Ecgonine

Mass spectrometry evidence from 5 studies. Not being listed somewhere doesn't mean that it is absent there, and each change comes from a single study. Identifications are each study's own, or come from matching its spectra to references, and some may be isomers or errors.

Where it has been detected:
• blood plasma (Homo sapiens); 3 studies
• clear cell renal cell carcinoma (Homo sapiens); 1 study
• kidney (Homo sapiens); 1 study
• blood serum (Mus musculus); 1 study
• feces (Mus musculus); 1 study